TUBG1, Tubulin gamma chain in Sus scrofa [A0A480IMX3]

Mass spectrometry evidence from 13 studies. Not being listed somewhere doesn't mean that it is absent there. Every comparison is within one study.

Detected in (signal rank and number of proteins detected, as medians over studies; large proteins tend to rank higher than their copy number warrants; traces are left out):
ileal contents [#150 of 270 (1 study)]
peripheral blood mononuclear cells [#980 of 2800 (1 study)]
pituitary gland [#1500 of 6400 (1 study)]
IPEC-J2 cells [#950 of 2000 (1 study)]
right ventricle [#1700 of 5000 (1 study)]
left atrium [#1700 of 5200 (1 study)]
left ventricle [#1700 of 5000 (1 study)]
right atrium [#1900 of 5200 (1 study)]
pancreas [#2400 of 6000 (1 study)]
IPEC-J2 cells (Sus scrofa with Salmonella enterica) [#1400 of 2100 (1 study)]
longissimus dorsi muscle [#2200 of 5100 (1 study)]
kidney [#1900 of 3300 (1 study)]
endometrium [#2300 of 5100 (1 study)]
lung [#2500 of 4600 (1 study)]
cecum [#2200 of 3500 (1 study)]
granulosa cells [#2600 of 4300 (1 study)]
liver [#3000 of 5600 (1 study)]